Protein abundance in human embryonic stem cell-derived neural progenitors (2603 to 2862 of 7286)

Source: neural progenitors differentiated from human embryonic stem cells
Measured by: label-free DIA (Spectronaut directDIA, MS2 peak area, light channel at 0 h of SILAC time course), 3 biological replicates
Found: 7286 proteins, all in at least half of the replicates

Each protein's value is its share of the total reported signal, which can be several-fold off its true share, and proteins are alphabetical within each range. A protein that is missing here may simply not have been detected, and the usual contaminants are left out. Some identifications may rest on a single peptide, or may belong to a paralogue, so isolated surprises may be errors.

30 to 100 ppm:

AAR2
ABHD16A
ACAA1
ACBD3
ACSL4
ACTR5
ADD2
AGPAT1
AHCTF1
AIP
AK6
AKAP8L
ANK2
AP1S2
APOO
ARMC1
ARMCX3
ARRB2
ATG3
ATP1B1
ATP6V1G1
BABAM1
BAZ2A
BLVRB
BRD1
BRD3
BTAF1
CAMSAP2
CASK
CCDC85C
CD276
CDC42EP4
CDCA8
CDK9
CDON
CELF2
CENPF
CEP170
CHAF1B
CHEK1
CHMP5
CKMT1A
CLP1
CLPX
CNOT2
CORO1A
COX20
COX7B
CRNKL1
CTCF
CTDP1
CUL4A
CUL5
CWF19L1
DCAF13
DCTN6
DERA
DFFA
DHX36
DNAJB6
DNAJC11
DOCK1
DOLPP1
DPH5
DPM3
DUSP12
EFL1
EIF2B3
ELP2
EPHA2
ERI3
EXOC3
FAHD2A
FKBP9
FN3K
GALE
GBE1
GCLC
GLI1
GLUL
GMNN
GNB4
GNE
GPT2
GREB1
GTF2A1
GTF2B
GULP1
HAGH
HCCS
HEBP2
HECTD1
HEXA
HEXIM1
HLA-A
HMGN4
HOMER3
HPF1
HSPA13
ICMT
INTS11
IPO8
ITGA6
KAT7
KHDRBS3
KIF1B
KIF2C
KIF5C
KNTC1
KPNA6
LAMTOR1
LARP4
LDB1
LIMCH1
LRRC57
MAD1L1
MAN2B1
MAP2K4
MAP2K6
MARK3
MBD3
MDK
MEAK7
MED16
MEPCE
MGME1
MMAB
MORC2
MRPL4
MRPS15
MRPS16
MRPS9
MTTP
MVK
MYO6
NCBP3
NCK1
NDC1
NDUFA11
NDUFA3
NDUFAF3
NDUFB6
NDUFB8
NDUFS4
NEK3
NELFCD
NMD3
NME4
NOL9
NOP10
NOSIP
NR6A1
NRBP1
NT5DC1
NUDCD3
NUP188
NUP43
OGFOD1
ORC6
ORMDL2/ORMDL1
OSBPL8
OXA1L
PAK4
PCCA
PCID2
PDE6D
PEG10
PFDN4
PKN2
PKP2
PLCB3
PLGRKT
PML
POGLUT2
PPFIBP1
PPIG
PPP2CB
PPP3CA
PPP4R3B
PSMG2
PTGR1
PTPN23
PUS1
QTRT2
RAB23
RAB5A
RAE1
RALA
RASA1
RBBP5
RNASEH2A
RNF157
RNF20
RNF220
RPAP3
RRAGA
RTL8C
RUFY1
SCYL2
SDF4
SEC16A
SEPTIN10
SESTD1
SF3B5
SH3GLB1
SH3GLB2
SHMT1
SKI
SLC38A7
SLC44A2
SMIM20
SMPD4
SNX27
SSU72
STK3
STK4
SUCLG2
SUPT4H1
SURF6
TACC3
TATDN1
TCF25
THEM6
TIGAR
TIMM10
TLE3
TMCC1
TMED1
TMEM30A
TMX3
TOLLIP
TOR1AIP1
TOX4
TP53RK
TRAPPC2L
TRIP6
TRMT6
TRNT1
TSFM
TUBGCP3
UBAC2
UBAP2
UBE2G1
UBE2R2
UBR5
UQCC2
UTP15
VAT1L
VPS16
VPS37B
WAPL
WASHC2C
WDFY1
WDR74
WTAP
XPNPEP3
XXYLT1
YARS2
ZMAT2
ZNRD2